**Glycine-rich RNA-binding protein 8 (RBG8), Arabidopsis thaliana**

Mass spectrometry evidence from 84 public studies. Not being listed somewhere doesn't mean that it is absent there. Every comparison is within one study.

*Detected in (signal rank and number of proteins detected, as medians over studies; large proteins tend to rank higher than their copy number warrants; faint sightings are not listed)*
- cultured cells — #69 of 3500 (3 studies, 24 to 360)
- root — #85 of 4800 (7 studies, 39 to 350)
- mature pollen — #89 of 3700 (1 study)
- seed — #56 of 1400 (3 studies, 50 to 87)
- dry seed — #94 of 2800 (1 study)
- shoot — #170 of 4400 (5 studies, 77 to 750)
- leaf trichomes — #79 of 940 (1 study)
- seedling — #200 of 3800 (20 studies, middle half 120 to 400)
- whole plant — #300 of 4600 (5 studies, 190 to 800)
- rosette — #240 of 2500 (5 studies, 94 to 1100)
- leaf epidermis — #340 of 3700 (1 study)
- cell suspension culture — #380 of 4800 (1 study)
- seedling (Arabidopsis thaliana with Actinacidiphila cocklensis) — #300 of 2400 (1 study)
- leaf — #290 of 2100 (17 studies, middle half 120 to 530)
- leaf epidermis (Arabidopsis thaliana with Fusarium graminearum) — #380 of 3600 (1 study)
- seedling (Arabidopsis thaliana with Actinacidiphila bryophytorum) — #340 of 2400 (1 study)
- embryo — #400 of 1900 (1 study)
- phyllosphere (Methylobacterium extorquens with Arabidopsis thaliana) — #1200 of 2200 (1 study)

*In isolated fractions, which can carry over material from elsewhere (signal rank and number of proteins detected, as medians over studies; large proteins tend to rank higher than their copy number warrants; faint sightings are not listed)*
- hypocotyl, membranes — #16 of 910 (1 study)
- seed, polysomes — #72 of 5300 (1 study)
- seed, monosomes — #120 of 6300 (1 study)
- seedling, heat-stable proteome — #50 of 650 (1 study)
- chloroplasts — #160 of 3700 (1 study)
- leaf, membranes — #200 of 2600 (1 study)
- germinating seed, heat-stable proteome — #99 of 490 (1 study)
- leaf, soluble fraction — #230 of 2000 (2 studies, 230 to 240)
- leaf apoplast, apoplastic fluid (Arabidopsis thaliana with Albugo laibachii) — #240 of 2000 (1 study)
- pollen, mitochondria — #210 of 880 (1 study)
- leaf, thylakoid membranes — #240 of 1100 (1 study)
- rosette, apoplast — #240 of 820 (1 study)
- leaf apoplast, apoplastic fluid — #400 of 1800 (1 study)
- leaf, apoplastic fluid — #350 of 1300 (1 study)
- leaf, cell wall — #490 of 2300 (1 study)
- root, plasma membrane — #850 of 4800 (1 study)
- leaf apoplast, apoplastic fluid (Arabidopsis thaliana with Albugo candida) — #610 of 2000 (1 study)
- hypocotyl, cytosol — #730 of 2900 (1 study)
- cell suspension culture, soluble fraction — #1100 of 6000 (1 study)

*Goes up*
- gnat7 knockout vs wild type, in rosette leaves of 7-week-old Arabidopsis thaliana Col-0 plants grown in short days: 3.5-fold (n=4)
- Cvi-0 vs Col-0, imbibed seeds, monosomal fraction, in seeds of Arabidopsis thaliana accession Cvi-0 vs seeds of Arabidopsis thaliana accession Col-0: 1.9-fold (n=3)

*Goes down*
- lhy cca1 mutant vs wild type, both at 0 min twilight, in rosettes of Arabidopsis thaliana Col-0 plants grown in 12 h light/12 h dark: 1.6-fold (n=3)
- lhy cca1 mutant vs wild type, both at 60 min twilight, in rosettes of Arabidopsis thaliana Col-0 plants grown in 12 h light/12 h dark: 1.7-fold (n=4)

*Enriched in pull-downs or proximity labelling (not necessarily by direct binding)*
- UV crosslinked vs non-crosslinked oligo(dT) capture, in oligo(dT) RNA interactome capture pull-downs from leaves of mature Arabidopsis thaliana Col-0 plants: 55-fold (n=4)
- AtGRP7 RNA bait pull-down vs empty beads, in AtGRP7 RNA-bait pull-downs from nuclear protein extract of Arabidopsis thaliana seedlings vs empty-bead pull-downs from nuclear protein extract of Arabidopsis thaliana seedlings: 9.7-fold (n=4)
- PININ-TurboID vs TurboID-YFP control, in streptavidin pull-downs from 10-day-old Arabidopsis thaliana seedlings: 5.5-fold (n=3)
- SR45-TurboID vs TurboID-YFP control, in streptavidin pull-downs from 10-day-old Arabidopsis thaliana seedlings: 3.3-fold (n=3)
- RSB-TurboID pull-down vs YFP-TurboID control, in streptavidin pull-downs from biotin-treated Arabidopsis thaliana seedlings expressing TurboID fusions: 3.7-fold (n=3)
- NRL5-miniTurbo pull-down vs promoter-only YFP-miniTurbo, both under low water potential, in miniTurbo proximity-labelling pull-downs from Arabidopsis thaliana seedlings: 2.6-fold (n=4)

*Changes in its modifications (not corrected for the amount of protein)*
- K70 ubiquitination (K-ε-GG) (Q03251): dexamethasone (10 µM, 6 h, VND7 induction) vs mock, in VND7-VP16-GR line, in 10-day-old Arabidopsis thaliana seedlings: 1.9-fold higher (n=4)